# VIT_13s0019g01090 (Triosephosphate isomerase, cytosolic) in Vitis vinifera

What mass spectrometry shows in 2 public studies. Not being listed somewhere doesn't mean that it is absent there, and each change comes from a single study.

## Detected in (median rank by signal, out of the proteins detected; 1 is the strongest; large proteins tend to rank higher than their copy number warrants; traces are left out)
  leaf; rank 510 of 2900 (1 study)
  leaf (Vitis vinifera with Grapevine red blotch virus); rank 640 of 3000 (1 study)
  young leaf; rank 730 of 2400 (1 study)
  young leaf (Vitis vinifera with Grapevine red blotch virus); rank 820 of 2400 (1 study)
  leaf petiole (Vitis vinifera with Grapevine red blotch virus); rank 1200 of 4000 (1 study)
  leaf petiole; rank 1900 of 3900 (1 study)

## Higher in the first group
  veraison vs pre-veraison — berry mesocarp of Niagara Rosada grapevine — 1.7× (n=3)
  post-veraison vs pre-veraison — berry mesocarp of Niagara Rosada grapevine — 2.7× (n=3)
  post-veraison vs veraison — berry mesocarp of Niagara Rosada grapevine — 1.7× (n=3)